**SAUSA300_0181, Putative long chain fatty acid-CoA ligase VraA in Staphylococcus aureus [A0A0H2XH05]**

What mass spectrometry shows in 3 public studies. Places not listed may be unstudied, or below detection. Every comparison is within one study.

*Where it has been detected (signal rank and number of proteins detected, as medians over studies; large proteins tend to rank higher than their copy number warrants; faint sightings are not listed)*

cultured cells: rank 940 of 1700 (2 studies, 770 to 1100)

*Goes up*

6 h vs 3 h of growth, in cells of Staphylococcus aureus USA300 LAC grown in TSB: 2.5-fold (n=4)
16 h vs 3 h of growth, in cells of Staphylococcus aureus USA300 LAC grown in TSB: 2.1-fold (n=4)
cefazolin (16 µg/mL) vs untreated, in Staphylococcus aureus USA300 JE2 cultures in BHI broth: quantified only in cefazolin (n=3)